# Proteins secreted into culture filtrate by the tomato wilt fungus Fusarium oxysporum f. sp. lycopersici 4287

Fusarium oxysporum is a soil fungus that colonizes plant roots and causes vascular wilt in many crops. Isolate 4287 is pathogenic on tomato. The fungus was grown in liquid culture, and the proteins it released into the medium were concentrated, separated by SDS-PAGE and identified by mass spectrometry. This gives a reference for what the fungus secretes outside a plant, for comparison with the proteins it secretes inside infected roots.

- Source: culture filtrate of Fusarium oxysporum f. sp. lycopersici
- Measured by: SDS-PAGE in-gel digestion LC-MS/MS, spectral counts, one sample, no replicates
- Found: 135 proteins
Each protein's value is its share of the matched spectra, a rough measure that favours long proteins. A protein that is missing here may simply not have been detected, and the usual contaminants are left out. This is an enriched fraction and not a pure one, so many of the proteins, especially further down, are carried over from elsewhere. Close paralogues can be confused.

- BFJ68_g14372 (NPP1 domain protein) | 53000 ppm
- BFJ68_g4685 (Cuticle-degrading protease) | 34000 ppm
- katG (Catalase-peroxidase) | 33000 ppm
- BFJ68_g3726 (Uncharacterized protein) | 33000 ppm
- BFJ68_g6896 (Putative peptidase domain-containing protein) | 33000 ppm
- FOXYS1_5930 (glucan endo-1,6-beta-glucosidase) | 31000 ppm
- BFJ68_g184 (Peptide hydrolase) | 26000 ppm
- BFJ69_g1506 (Glucan 1,3-beta-glucosidase) | 19000 ppm
- BFJ68_g14773 (WSC domain-containing protein) | 18000 ppm
- BFJ68_g11195 (DUF7907 domain-containing protein) | 17000 ppm
- BFJ69_g1627 (AB hydrolase-1 domain-containing protein) | 17000 ppm
- BFJ68_g2082 (Probable isoamyl alcohol oxidase) | 16000 ppm
- BFJ69_g12922 (Uncharacterized protein) | 16000 ppm
- BFJ69_g1901 (Putative amidase) | 15000 ppm
- BFJ68_g4163 (Peptide hydrolase) | 15000 ppm
- BFJ69_g2673 (glucan endo-1,3-beta-D-glucosidase) | 14000 ppm
- FRV6_13511 (Late sexual development protein) | 14000 ppm
- BFJ68_g4369 (Related to oxidoreductase) | 14000 ppm
- FOXYS1_5189 (Crh-like protein) | 13000 ppm
- FOXYS1_6616 (Glucan endo-1,3-beta-glucosidase eglC) | 13000 ppm
- FOXYS1_10155 (Enoyl reductase (ER) domain-containing protein) | 12000 ppm
- FOXYS1_4673 (Glycoside hydrolase family 5 domain-containing protein) | 12000 ppm
- BFJ69_g10762 (Secreted protein) | 12000 ppm
- BFJ69_g14348 (6-phosphogluconolactonase) | 11000 ppm
- BFJ68_g7711 (Protein ecm33) | 11000 ppm
- BFJ68_g628 (D/L-glyceraldehyde reductase) | 11000 ppm
- BFJ69_g14215 (TNT domain-containing protein) | 11000 ppm
- FRV6_10889 (Beta-fructofuranosidase) | 11000 ppm
- FRV6_10648 (Related to cornifin B) | 9500 ppm
- BFJ69_g1580 (Minor extracellular protease vpr) | 9500 ppm
- FRV6_15081 (chitinase) | 9500 ppm
- FOXYS1_67 (chitinase) | 9500 ppm
- BFJ68_g15668 (beta-fructofuranosidase) | 9500 ppm
- BFJ69_g11585 (Alkaline proteinase) | 9500 ppm
- BFJ68_g12970 (Pyrroloquinoline quinone-dependent pyranose dehydrogenase beta-propeller domain-containing protein) | 9500 ppm
- BFJ68_g4909 (Yeast cell wall synthesis Kre9/Knh1-like N-terminal domain-containing protein) | 9000 ppm
- BFJ68_g4884 (Asl1-like glycosyl hydrolase catalytic domain-containing protein) | 9000 ppm
- FRV6_02297 (inorganic diphosphatase) | 9000 ppm
- BFJ68_g5808 (Dihydrolipoyl dehydrogenase) | 8500 ppm
- BFJ68_g15137 (Uncharacterized protein) | 8500 ppm
- BFJ69_g11461 (Amine oxidase domain-containing protein) | 8000 ppm
- BFJ68_g3513 (Glycoside hydrolase family 5 domain-containing protein) | 8000 ppm
- FOXYS1_13453 (Endonuclease/exonuclease/phosphatase domain-containing protein) | 7500 ppm
- BFJ69_g15429 (Crh-like protein) | 7500 ppm
- BFJ68_g9483 (Amine oxidase domain-containing protein) | 7500 ppm
- BFJ68_g4730 (ribonuclease T2) | 7500 ppm
- BFJ69_g192 (Glucose-methanol-choline oxidoreductase N-terminal domain-containing protein) | 7000 ppm
- BFJ68_g83 (Adenosylhomocysteinase) | 7000 ppm
- FOXYS1_9793 (Yeast cell wall synthesis Kre9/Knh1-like N-terminal domain-containing protein) | 7000 ppm
- BFJ69_g10208 (FAD-binding PCMH-type domain-containing protein) | 7000 ppm
- FOXYS1_6797 (Glucose-6-phosphate isomerase) | 6500 ppm
- BFJ68_g7280 (Tyrosinase copper-binding domain-containing protein) | 6500 ppm
- FOXYS1_13760 (Ubiquitin 3 binding protein But2 C-terminal domain-containing protein) | 6500 ppm
- FRV6_15820 (Related to carboxypeptidase A) | 6500 ppm
- BFJ68_g1902 (Putative extracellular serine carboxypeptidase) | 6500 ppm
- BFJ69_g7134 (Carboxypeptidase) | 6000 ppm
- A0A2H3SY53 (Probable glycosylasparaginase) | 6000 ppm
- BFJ68_g8334 (Probable glucan endo-1,3-beta-glucosidase eglC) | 6000 ppm
- BFJ68_g13377 (Related to malate dehydrogenase) | 5500 ppm
- BFJ68_g4018 (Dipeptidyl-peptidase V) | 5500 ppm
- FOXYS1_7052 (superoxide dismutase) | 5500 ppm
- FRV6_00295 (Related to spore coat protein SP96) | 5000 ppm
- BFJ69_g9955 (Cell wall protein PhiA) | 5000 ppm
- BFJ69_g16552 (Ubiquitin 3 binding protein But2 C-terminal domain-containing protein) | 5000 ppm
- BFJ69_g4432 (Peptidase A1 domain-containing protein) | 5000 ppm
- BFJ68_g11742 (Galactose oxidase) | 4500 ppm
- FRV6_15685 (Related to non-hemolytic phospholipase C) | 4500 ppm
- BFJ68_g15458 (Alpha-amylase A type-3) | 4500 ppm
- BFJ69_g1606 (WSC domain-containing protein) | 4000 ppm
- BFJ69_g355 (Glutamate dehydrogenase) | 4000 ppm
- BFJ69_g4011 (1,3-beta-glucanosyltransferase) | 4000 ppm
- BFJ68_g1256 (Uncharacterized protein) | 4000 ppm
- FOXYS1_8300 (alkaline phosphatase) | 3500 ppm
- BFJ68_g13215 (Glyceraldehyde-3-phosphate dehydrogenase) | 3500 ppm
- BFJ68_g2453 (Probable PRX1-mitochondrial isoform of thioredoxin peroxidase) | 3500 ppm
- FRV6_12913 (Related to 6-hydroxy-D-nicotine oxidase) | 3500 ppm
- BFJ69_g2582 (Peroxisome assembly protein 12) | 3500 ppm
- BFJ68_g15642 (5-methyltetrahydropteroyltriglutamate--homocysteine S-methyltransferase) | 3500 ppm
- BFJ69_g4038 (1,3-beta-glucanosyltransferase) | 3500 ppm
- FRV6_07201 (Related to alkaline phosphatase D) | 3500 ppm
- BFJ68_g12712 (Mannitol dehydrogenase) | 3000 ppm
- BFJ68_g5835 (Aconitate hydratase, mitochondrial) | 3000 ppm
- BFJ68_g1336 (Trichothecene biosynthesis protein) | 3000 ppm
- BFJ68_g1955 (Invertase 2) | 3000 ppm
- P46237 (Endoglucanase type C) | 3000 ppm
- BFJ68_g5128 (Alpha-galactosidase) | 3000 ppm
- BFJ69_g12537 (Glucoamylase) | 3000 ppm
- BFJ69_g3206 (Related to carboxypeptidase A) | 3000 ppm
- FOXYS1_9197 (endo-1,3(4)-beta-glucanase) | 2500 ppm
- BFJ68_g13150 (Uncharacterized protein) | 2500 ppm
- BFJ68_g702 (Allergen Asp f 4) | 2500 ppm
- BFJ68_g15628 (Alpha-amylase) | 2500 ppm
- FRV6_08289 (chitinase) | 2500 ppm
- FRV6_13859 (Related to cell wall protein PhiA) | 2500 ppm
- BFJ69_g1269 (Family 17 glucosidase SCW4) | 2500 ppm
- FRV6_02532 (WSC domain-containing protein) | 2500 ppm
- BFJ69_g11074 (Xanthan lyase) | 2500 ppm
- FOXYS1_8491 (Uncharacterized protein) | 2500 ppm
- BFJ68_g7572 (Murein transglycosylase) | 2500 ppm
- BFJ68_g799 (Phosphoglycerate kinase) | 2500 ppm
- BFJ68_g2589 (Transaldolase) | 2500 ppm
- BFJ69_g2838 (Autophagy-related protein 27) | 2500 ppm
- BFJ68_g7649 (Enolase) | 2500 ppm
- BFJ69_g725 (Elongation factor 1-alpha) | 2000 ppm
- BFJ69_g6821 (Carboxylesterase type B domain-containing protein) | 2000 ppm
- FRV6_01481 (Probable ZRT2-Zinc transporter II) | 2000 ppm
- BFJ68_g1675 (Allergen Asp f 7) | 2000 ppm
- FOXYS1_2047 (Peptidase A1 domain-containing protein) | 2000 ppm
- BFJ68_g2429 (Sulfhydrylase FUB7) | 2000 ppm
- BFJ69_g10556 (Aldehyde dehydrogenase) | 2000 ppm
- FRV6_04071 (6-phosphogluconate dehydrogenase, decarboxylating) | 2000 ppm
- FRV6_08431 (Polyketide synthase) | 2000 ppm
- FOXYS1_7824 (Peptidase S8/S53 domain-containing protein) | 1500 ppm
- FOXYS1_5248 (Histone H1) | 1500 ppm
- FRV6_00069 (Lysophospholipase) | 1500 ppm
- BFJ68_g1905 (lytic cellulose monooxygenase (C4-dehydrogenating)) | 1500 ppm
- BFJ68_g4687 (Uncharacterized protein) | 1500 ppm
- BFJ68_g10352 (Uncharacterized protein) | 1500 ppm
- BFJ69_g3786 (ATP synthase subunit alpha) | 1500 ppm
- BFJ69_g4763 (NADH:ubiquinone oxidoreductase intermediate-associated protein 30 domain-containing protein) | 1500 ppm
- FOXYS1_9368 (Related to PMU1-high copy suppressor of ts tps2 mutant phenotype) | 1500 ppm
- FRV6_08002 (Actin) | 1500 ppm
- FOXYS1_6031 (Translation initiation factor 5A-like N-terminal domain-containing protein) | 1500 ppm
- BFJ68_g2864 (Extracellular membrane protein CFEM domain-containing protein) | 1500 ppm
- FOXYS1_207 (FAD-binding PCMH-type domain-containing protein) | 1500 ppm
- FOXYS1_10655 (SMP-30/Gluconolactonase/LRE-like region domain-containing protein) | 1500 ppm
- BFJ68_g7291 (Elongation factor 2) | 1500 ppm
- BFJ68_g10327 (Uncharacterized protein) | 1500 ppm
- BFJ69_g15070 (tripeptidyl-peptidase II) | 1500 ppm
- BFJ68_g93 (D-lactate dehydratase) | 1500 ppm
- BFJ69_g2223 (alanine--glyoxylate transaminase) | 1500 ppm
- FRV6_04843 (beta-N-acetylhexosaminidase) | 1500 ppm
- FRV6_08869 (Related to 3-phytase) | 1500 ppm
- BFJ69_g3643 (Related to aminopeptidase yscI, vacuolar) | 1500 ppm
- krtC (Extracellular metalloproteinase) | 1500 ppm

Secreted hydrolases dominate the list, including several proteases, beta-glucanases acting on 1,3- and 1,6-linked glucans, chitinases, and cell-wall remodelling proteins such as Crh-like transglycosylases and Ecm33. An NPP1-domain protein, a family of necrosis-inducing proteins made by plant pathogens, ranks at the top. Some typical cytoplasmic enzymes, such as glucose-6-phosphate isomerase and adenosylhomocysteinase, appear at low levels and probably come from lysed hyphae. Values are each protein's share of the total spectral counts in the sample, not absolute amounts.